## Rattus norvegicus Protein disulfide-isomerase TMX3 (Tmx3) [M0R402]

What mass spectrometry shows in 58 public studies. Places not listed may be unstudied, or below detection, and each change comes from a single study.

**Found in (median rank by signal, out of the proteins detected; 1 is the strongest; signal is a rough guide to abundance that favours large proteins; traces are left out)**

* INS-1E cells | #1000 of 6300 (2 studies)
* bone marrow mesenchymal stromal cells | #1100 of 7300 (1 study)
* glomerulus | #1100 of 6200 (1 study)
* NR8383 cells | #1200 of 6000 (1 study)
* frontal cortex | #1200 of 5800 (2 studies, 700 to 1600)
* oligodendrocyte precursor cells | #1000 of 3400 (1 study)
* lung | #1700 of 7600 (2 studies, 1400 to 2000)
* INS-1 cells | #1400 of 5000 (1 study)
* cardiomyocyte-neuron co-culture | #1000 of 2500 (1 study)
* left atrium | #1500 of 5600 (1 study)
* brain | #1600 of 6100 (2 studies)
* prostate | #1400 of 3900 (1 study)
* right atrium | #1700 of 5700 (1 study)
* astrocytes | #1400 of 3700 (1 study)
* cardiac fibroblasts | #1300 of 2800 (1 study)
* nucleus accumbens | #1900 of 5900 (2 studies, 1400 to 2300)
* R28 cells | #1600 of 4200 (1 study)
* cardiomyocytes | #1600 of 4000 (3 studies, 1100 to 2200)
* primitive heart tube | #2200 of 7100 (1 study)
* neocortex | #1500 of 3300 (1 study)
* neurointermediate lobe of pituitary | #2200 of 7400 (2 studies, 2200 to 2300)
* atrial cardiomyocytes | #1700 of 4400 (1 study)
* trigeminal ganglion | #2000 of 4800 (1 study)
* left ventricle | #2100 of 5400 (1 study)
* hippocampus | #2000 of 4800 (7 studies, 920 to 2500)
* cortical neurons | #2000 of 4700 (1 study)
* heart left ventricle | #1800 of 3600 (2 studies)
* PC12 cells | #1800 of 3600 (1 study)
* cerebellum molecular layer | #2100 of 5100 (1 study)
* medial amygdala | #2000 of 4500 (1 study)
* cultured neuronal cells | #2400 of 6300 (1 study)
* thymus | #1900 of 3800 (1 study)
* heart primordium | #2700 of 7200 (1 study)
* kidney tubules | #2500 of 5900 (1 study)
* liver | #2200 of 4300 (4 studies, 1300 to 3100)
* heart | #2300 of 4600 (5 studies, 2100 to 3000)
* RCS cells | #1900 of 3400 (1 study)
* right ventricle | #2500 of 5300 (1 study)
* cerebellar white matter | #2400 of 4900 (1 study)
* kidney | #2900 of 7300 (3 studies, 2800 to 3000)
* medial prefrontal cortex | #2400 of 4500 (1 study)
* skeletal muscle | #2100 of 3400 (1 study)
* spinal cord | #3300 of 6700 (2 studies, 3000 to 3500)
* testis | #3000 of 5600 (1 study)

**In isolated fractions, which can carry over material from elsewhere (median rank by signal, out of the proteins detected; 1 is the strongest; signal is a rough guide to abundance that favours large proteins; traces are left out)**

* INS-1E cells, membranes | #440 of 9300 (1 study)
* L6 myoblasts, membranes | #510 of 6200 (1 study)
* brain, synaptic vesicles | #640 of 3200 (1 study)
* frontal cortex, synaptosomes | #1300 of 6700 (1 study)
* INS-1E cells, nucleus | #1900 of 9300 (1 study)

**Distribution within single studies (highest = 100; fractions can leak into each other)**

* left atrium 100, right atrium 88, left ventricle 63, right ventricle 44
* fractions of INS-1E cells: membranes 100, whole 40, nucleus 21, cytoplasm 2

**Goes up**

* angiotumoroid (tumor cells plus microvascular fragments) vs microvascular fragment spheroid — angiotumoroids of primary rat breast tumor cells co-cultured with adipose-derived microvascular fragments in low-attachment culture vs spheroids of rat adipose-derived microvascular fragments grown in low-attachment culture — 2x (n=4)
* Tbx18 transduction vs GFP transduction — neonatal rat ventricular myocytes in culture — 1.4x (n=5)

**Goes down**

* 7-day myotubes vs undifferentiated myoblasts — membrane-enriched fraction of rat L6 myoblast cell line differentiated into myotubes — 1.5x (n=3)

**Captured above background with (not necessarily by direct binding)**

* UV crosslinking vs no UV, after pacSph labelling — streptavidin pull-downs of pacSph-labelled sphingolipid-protein complexes from Sgpl1-knockout rat Ins1E cells — 4.6x (n=4, technical repeats)

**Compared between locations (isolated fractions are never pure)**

* cytoplasm vs total lysate — Rattus norvegicus INS-1E cells — 35x lower (n=3)
* membrane fraction vs total lysate — Rattus norvegicus INS-1E cells — 2x higher (n=3)
* nucleus vs total lysate — Rattus norvegicus INS-1E cells — 1.9x lower (n=3)
* tubules vs glomeruli, after ex vivo perifusion — Rattus norvegicus — 3.8x lower (n=3)
* left atrium vs left ventricle — heart tissue of rats — 1.6x higher (n=3)
* right atrium vs right ventricle — heart tissue of rats — 2x higher (n=3)